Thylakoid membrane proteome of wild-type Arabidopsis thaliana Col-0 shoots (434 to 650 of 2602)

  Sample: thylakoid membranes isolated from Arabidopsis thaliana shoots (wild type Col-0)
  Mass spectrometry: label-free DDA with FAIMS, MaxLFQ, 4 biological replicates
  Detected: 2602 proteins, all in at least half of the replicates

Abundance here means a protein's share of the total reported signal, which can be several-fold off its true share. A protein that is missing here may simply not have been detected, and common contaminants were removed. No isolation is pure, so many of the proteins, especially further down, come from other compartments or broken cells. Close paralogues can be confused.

434. CTPA2, Carboxyl-terminal-processing peptidase 2, chloroplastic: 81 ppm
435. VHA-A, V-type proton ATPase catalytic subunit A: 80 ppm
436. PCAP1, Plasma membrane-associated cation-binding protein 1: 79 ppm
437. LHB1B2, photosystem II light harvesting complex gene B1B2: 79 ppm
438. ndhT, NAD(P)H-quinone oxidoreductase subunit T, chloroplastic: 79 ppm
439. FLN1, Fructokinase-like 1, chloroplastic: 79 ppm
440. At2g45180, Bifunctional inhibitor/lipid-transfer protein/seed storage 2S albumin superfamily protein: 79 ppm
441. RPL13, Large ribosomal subunit protein uL13c: 78 ppm
442. At1g72640, NAD(P)-binding Rossmann-fold superfamily protein: 78 ppm
443. TUA3, tubulin alpha-3: 78 ppm
444. OSCA3.1, Hyperosmolality-gated Ca2+ permeable channel 3.1: 77 ppm
445. At3g15110, unknown protein: 77 ppm
446. At2g14880, SWIB/MDM2 domain superfamily protein: 76 ppm
447. At2g41040, Uncharacterized methyltransferase At2g41040, chloroplastic: 76 ppm
448. GLP1, Germin-like protein subfamily 3 member 1: 76 ppm
449. At3g52300, ATP synthase subunit d, mitochondrial: 75 ppm
450. CITRX, Thioredoxin-like protein CITRX, chloroplastic: 75 ppm
451. NOP5-2, Probable nucleolar protein 5-2: 74 ppm
452. ATARFA1A, ADP-ribosylation factor 1: 74 ppm
453. At1g18060, unknown protein: 73 ppm
454. CPN20, 20 kDa chaperonin, chloroplastic: 73 ppm
455. FBA6, Fructose-bisphosphate aldolase 6, cytosolic: 73 ppm
456. SECA1, Protein translocase subunit SECA1, chloroplastic: 73 ppm
457. At2g42975, unknown protein: 72 ppm
458. LTA2, Dihydrolipoyllysine-residue acetyltransferase component 4 of pyruvate dehydrogenase complex, chloroplastic: 72 ppm
459. TOC75-3, Protein TOC75-3, chloroplastic: 72 ppm
460. APX6, Putative L-ascorbate peroxidase 6: 72 ppm
461. ATTLL1, triacylglycerol lipase-like 1: 72 ppm
462. SQD2, Sulfoquinovosyl transferase SQD2: 72 ppm
463. PIP2-1, Aquaporin PIP2-1: 71 ppm
464. KEA3, K(+) efflux antiporter 3, chloroplastic: 71 ppm
465. RPL9, Large ribosomal subunit protein bL9c: 71 ppm
466. RPL6C, Large ribosomal subunit protein eL6x: 71 ppm
467. RPS17, Small ribosomal subunit protein uS17c: 71 ppm
468. RPL13B, Large ribosomal subunit protein eL13z: 71 ppm
469. At5g03900, Uncharacterized protein At5g03900, chloroplastic: 70 ppm
470. DJA6, Chaperone protein dnaJ A6, chloroplastic: 70 ppm
471. rps18, Small ribosomal subunit protein bS18c: 70 ppm
472. At1g78140, Uncharacterized methyltransferase At1g78140, chloroplastic: 70 ppm
473. GLDP2, Glycine dehydrogenase (decarboxylating) 2, mitochondrial: 70 ppm
474. BGLU18, Beta-D-glucopyranosyl abscisate beta-glucosidase: 69 ppm
475. HSP70-7, Heat shock 70 kDa protein 7, chloroplastic: 69 ppm
476. At1g02475, Polyketide cyclase/dehydrase and lipid transport superfamily protein: 69 ppm
477. APX3, L-ascorbate peroxidase 3: 69 ppm
478. FAX3, Protein FATTY ACID EXPORT 3, chloroplastic: 69 ppm
479. AT3G07480.1, 2Fe-2S ferredoxin-like superfamily protein: 68 ppm
480. At1g71810, Uncharacterized aarF domain-containing protein kinase At1g71810, chloroplastic: 68 ppm
481. rps5, Small ribosomal subunit protein uS5c: 67 ppm
482. At2g21530, SMAD/FHA domain-containing protein: 67 ppm
483. CDSP32, Thioredoxin-like protein CDSP32, chloroplastic: 67 ppm
484. AT3G56010.1, unknown protein: 67 ppm
485. PTAC5, Protein disulfide isomerase pTAC5, chloroplastic: 67 ppm
486. RPL23A, Large ribosomal subunit protein uL14x/uL14z/uL14y: 67 ppm
487. STIC2, Nucleoid-associated protein At2g24020, chloroplastic: 67 ppm
488. rps15, Small ribosomal subunit protein uS15c: 67 ppm
489. OVA2, Isoleucine--tRNA ligase, chloroplastic/mitochondrial: 67 ppm
490. ATAILP1, Aluminium induced protein with YGL and LRDR motifs: 66 ppm, detected in 3 of 4
491. RPL11A, Large ribosomal subunit protein uL5z: 66 ppm
492. RPS14A, Small ribosomal subunit protein uS11z: 66 ppm
493. ndhO, NAD(P)H-quinone oxidoreductase subunit O, chloroplastic: 66 ppm
494. At3g56290, unknown protein: 65 ppm
495. At5g06290, 2-Cys peroxiredoxin BAS1-like, chloroplastic: 65 ppm
496. HSP90-3, Heat shock protein 90-3: 65 ppm
497. At3g47520, Malate dehydrogenase, chloroplastic: 65 ppm
498. At2g44870, unknown protein: 65 ppm
499. CNX1, Calnexin homolog 1: 65 ppm
500. RPL7B, Large ribosomal subunit protein uL30y: 64 ppm
501. RPL34B, Large ribosomal subunit protein eL34y: 64 ppm
502. RAN1, GTP-binding nuclear protein Ran-1: 64 ppm
503. RER6, Protein RETICULATA-RELATED 6, chloroplastic: 63 ppm
504. GBSS1, Granule-bound starch synthase 1, chloroplastic/amyloplastic: 63 ppm
505. VTE6, Protein VTE6, chloroplastic: 63 ppm
506. rps2, Small ribosomal subunit protein uS2c: 63 ppm
507. rps7-A, Small ribosomal subunit protein uS7cz/uS7cy: 63 ppm
508. ARP1, Large ribosomal subunit protein uL3z: 63 ppm
509. VDAC2, Mitochondrial outer membrane protein porin 2: 63 ppm
510. rps4, Small ribosomal subunit protein uS4c: 63 ppm
511. FFC, Signal recognition particle subunit SRP54, chloroplastic: 62 ppm
512. RPS25A, Small ribosomal subunit protein eS25z: 62 ppm
513. At2g30620, Histone H1.2: 62 ppm
514. At1g30230, Elongation factor 1-delta 1: 62 ppm
515. RPL30C, Large ribosomal subunit protein eL30x: 62 ppm
516. RPS1, Small ribosomal subunit protein bS1c: 62 ppm
517. rps11, Small ribosomal subunit protein uS11c: 62 ppm
518. RPL10A, Large ribosomal subunit protein uL16z: 62 ppm
519. CP12-1, Calvin cycle protein CP12-1, chloroplastic: 62 ppm
520. LOX4, Lipoxygenase 4, chloroplastic: 62 ppm, detected in 3 of 4
521. At2g01870, unknown protein: 61 ppm
522. CCB3, Protein COFACTOR ASSEMBLY OF COMPLEX C SUBUNIT B CCB3, chloroplastic: 61 ppm
523. FAX2, Protein FATTY ACID EXPORT 2, chloroplastic: 61 ppm, detected in 3 of 4
524. RPP2A, Large ribosomal subunit protein P2z: 61 ppm
525. RABG3F, Ras-related protein RABG3f: 61 ppm
526. CYTB5-E, Cytochrome b5 isoform E: 61 ppm
527. RPL7AA, Large ribosomal subunit protein eL8z: 61 ppm
528. RPS9, Small ribosomal subunit protein uS9c: 61 ppm
529. BOU, Mitochondrial carnitine/acylcarnitine carrier-like protein: 60 ppm
530. RPL5B, Large ribosomal subunit protein uL18y: 60 ppm
531. COX5B-1, Cytochrome c oxidase subunit 5b-1, mitochondrial: 60 ppm
532. ALDH3I1, Aldehyde dehydrogenase family 3 member I1, chloroplastic: 60 ppm
533. At4g31340, myosin heavy chain-related: 60 ppm
534. RPL27C, Large ribosomal subunit protein eL27x: 59 ppm
535. YMF19, ATP synthase protein YMF19: 59 ppm
536. At3g26580, Tetratricopeptide repeat (TPR)-like superfamily protein: 59 ppm
537. UCRQ-1, Cytochrome b-c1 complex subunit 8-1, mitochondrial: 59 ppm
538. RPS13, Small ribosomal subunit protein uS13c: 59 ppm
539. TUBB6, Tubulin beta-6 chain: 59 ppm
540. CCB2, Protein COFACTOR ASSEMBLY OF COMPLEX C SUBUNIT B CCB2, chloroplastic: 59 ppm
541. FD2, Ferredoxin-2, chloroplastic: 58 ppm, detected in 3 of 4
542. MPPbeta, Probable mitochondrial-processing peptidase subunit beta, mitochondrial: 58 ppm
543. MRS2-11, Magnesium transporter MRS2-11, chloroplastic: 58 ppm
544. RPS20, Small ribosomal subunit protein bS20c: 58 ppm
545. LOS1, Elongation factor 2: 58 ppm
546. VDAC1, Mitochondrial outer membrane protein porin 1: 58 ppm
547. PLR1, Pyridoxal reductase, chloroplastic: 58 ppm
548. RABA2A, Ras-related protein RABA2a: 58 ppm
549. AT3G46430.1, unknown protein: 58 ppm
550. ABCC2, ABC transporter D family member 2, chloroplastic: 57 ppm
551. At1g80030, Molecular chaperone Hsp40/DnaJ family protein: 57 ppm
552. RPL15A, Large ribosomal subunit protein eL15z: 57 ppm
553. RPL9B, Large ribosomal subunit protein uL6z/uL6y: 57 ppm
554. PLAT2, PLAT domain-containing protein 2: 57 ppm
555. NOP56, homolog of nucleolar protein NOP56: 57 ppm
556. RPL23AA, Large ribosomal subunit protein uL23z: 57 ppm
557. TOC159, Translocase of chloroplast 159, chloroplastic: 57 ppm
558. CYC1-1, Cytochrome c1 1, heme protein, mitochondrial: 57 ppm
559. At1g01170, Protein of unknown function (DUF1138): 56 ppm
560. TRX3, Thioredoxin H3: 56 ppm
561. RPL17A, Large ribosomal subunit protein uL22z: 56 ppm
562. RABD2C, Ras-related protein RABD2c: 56 ppm
563. At5g11840, Protein of unknown function (DUF1230): 56 ppm
564. At2g21870, Probable ATP synthase 24 kDa subunit, mitochondrial: 56 ppm
565. MEE14, CCG-binding protein 1: 56 ppm
566. At1g53240, Malate dehydrogenase 1, mitochondrial: 56 ppm
567. rpoB, DNA-directed RNA polymerase subunit beta: 56 ppm
568. PHB3, Prohibitin-3, mitochondrial: 56 ppm
569. VHA-E1, V-type proton ATPase subunit E1: 56 ppm
570. EGY3, Probable zinc metallopeptidase EGY3, chloroplastic: 55 ppm
571. At1g08880, Probable histone H2AXa: 55 ppm, detected in 3 of 4
572. CP29B, RNA-binding protein CP29B, chloroplastic: 55 ppm
573. rpl23-A, Large ribosomal subunit protein uL23cz/uL23cy: 55 ppm
574. GAPC1, Glyceraldehyde-3-phosphate dehydrogenase GAPC1, cytosolic: 55 ppm
575. NDPK3, Nucleoside diphosphate kinase III, chloroplastic/mitochondrial: 54 ppm
576. ARASP, Membrane metalloprotease ARASP, chloroplastic: 54 ppm
577. BGLU23, Beta-glucosidase 23: 54 ppm
578. At3g09580, FAD/NAD(P)-binding oxidoreductase family protein: 54 ppm
579. PDH2, Pyruvate dehydrogenase E1 component subunit beta-1, mitochondrial: 53 ppm
580. At3g10130, Heme-binding-like protein At3g10130, chloroplastic: 53 ppm
581. At2g32640, Lycopene beta/epsilon cyclase protein: 53 ppm
582. CAC3, Acetyl-coenzyme A carboxylase carboxyl transferase subunit alpha, chloroplastic: 53 ppm
583. At3g22210, unknown protein: 53 ppm
584. OASB, Cysteine synthase, chloroplastic/chromoplastic: 53 ppm
585. rps19, Small ribosomal subunit protein uS19c: 53 ppm
586. RPS4A, Small ribosomal subunit protein eS4z: 52 ppm
587. TGG1, Myrosinase 1: 52 ppm
588. PED1, 3-ketoacyl-CoA thiolase 2, peroxisomal: 52 ppm
589. AAO, L-ascorbate oxidase: 52 ppm
590. GYRA, DNA gyrase subunit A, chloroplastic/mitochondrial: 51 ppm
591. At1g57720, Probable elongation factor 1-gamma 2: 51 ppm
592. RPL21A, Large ribosomal subunit protein eL21z/eL21y: 51 ppm
593. CAC2, Biotin carboxylase, chloroplastic: 51 ppm
594. At1g24360, 3-oxoacyl-[acyl-carrier-protein] reductase, chloroplastic: 51 ppm
595. TIC40, Protein TIC 40, chloroplastic: 51 ppm
596. PSRP5, Large ribosomal subunit protein cL37: 51 ppm
597. BIP1, Heat shock 70 kDa protein BIP1: 50 ppm
598. ATPC, ATP synthase subunit gamma, mitochondrial: 50 ppm
599. PAA2, Copper-transporting ATPase PAA2, chloroplastic: 50 ppm
600. At2g44640, FUNCTIONS IN: molecular_function unknown: 49 ppm
601. AT5G22340.1, unknown protein: 49 ppm
602. At4g30010, unknown protein: 49 ppm
603. CEQORH, Chloroplast envelope quinone oxidoreductase homolog: 49 ppm
604. RPL32A, Large ribosomal subunit protein eL32z: 49 ppm
605. ALB4, ALBINO3-like protein 1, chloroplastic: 49 ppm
606. At5g13450, ATP synthase subunit O, mitochondrial: 49 ppm
607. CPN60, Chaperonin CPN60, mitochondrial: 48 ppm
608. CYP97A3, Protein LUTEIN DEFICIENT 5, chloroplastic: 48 ppm
609. At4g01995, unknown protein: 48 ppm
610. At5g16010, 3-oxo-5-alpha-steroid 4-dehydrogenase family protein: 48 ppm
611. TIC20-II, Protein TIC 20-II, chloroplastic: 48 ppm
612. At1g67280, Probable lactoylglutathione lyase, chloroplastic: 48 ppm
613. At5g62840, Phosphoglycerate mutase family protein: 48 ppm
614. BCCP1, Biotin carboxyl carrier protein of acetyl-CoA carboxylase 1, chloroplastic: 48 ppm
615. CJD1, Protein CHLOROPLAST J-LIKE DOMAIN 1, chloroplastic: 47 ppm
616. PETs, Polyprotein of EF-Ts, chloroplastic: 47 ppm
617. PSY1, Phytoene synthase 1, chloroplastic: 47 ppm
618. TIC22, Protein TIC 22, chloroplastic: 47 ppm
619. CGLD27, Protein CONSERVED IN THE GREEN LINEAGE AND DIATOMS 27, chloroplastic: 47 ppm
620. At5g17670, alpha/beta-Hydrolases superfamily protein: 47 ppm
621. PTAC12, Protein PLASTID TRANSCRIPTIONALLY ACTIVE 12, chloroplastic: 47 ppm
622. At5g62140, unknown protein: 47 ppm
623. At2g26500, cytochrome b6f complex subunit (petM), putative: 47 ppm
624. At3g25805, unknown protein: 46 ppm
625. At1g06690, Uncharacterized oxidoreductase At1g06690, chloroplastic: 46 ppm
626. At2g21440, RNA-binding (RRM/RBD/RNP motifs) family protein: 46 ppm
627. At4g17560, Large ribosomal subunit protein bL19cz: 46 ppm
628. RABE1C, Ras-related protein RABE1c: 46 ppm
629. At2g17695, UPF0548 protein At2g17695: 45 ppm
630. RPL19A, Large ribosomal subunit protein eL19x: 45 ppm
631. At3g55800, Sedoheptulose-1,7-bisphosphatase, chloroplastic: 45 ppm
632. At1g74640, alpha/beta-Hydrolases superfamily protein: 45 ppm
633. LCKB2, Sphingoid long-chain bases kinase 2, mitochondrial: 45 ppm
634. PES1, Phytyl ester synthase 1, chloroplastic: 45 ppm
635. TUBB5, Tubulin beta-5 chain: 45 ppm
636. At5g47190, Large ribosomal subunit protein bL19cy: 45 ppm
637. DHS2, Phospho-2-dehydro-3-deoxyheptonate aldolase 2, chloroplastic: 45 ppm
638. At3g60810, unknown protein: 45 ppm
639. RABE1E, Ras-related protein RABE1e: 45 ppm
640. At2g27680, NAD(P)-linked oxidoreductase superfamily protein: 44 ppm
641. CYP96A15, Alkane hydroxylase MAH1: 44 ppm
642. CHLD, Magnesium-chelatase subunit ChlD, chloroplastic: 44 ppm
643. At4g39680, SAP domain-containing protein: 44 ppm
644. TMN1, Transmembrane 9 superfamily member 1: 44 ppm
645. At1g50020, unknown protein: 44 ppm
646. RPL26A, Large ribosomal subunit protein uL24z: 44 ppm
647. At5g28840, GDP-mannose 3,5-epimerase: 44 ppm
648. CYTB5-D, Cytochrome B5 isoform D: 43 ppm
649. FDC2, Ferredoxin C 2, chloroplastic: 43 ppm, detected in 3 of 4
650. KEA1, K(+) efflux antiporter 1, chloroplastic: 43 ppm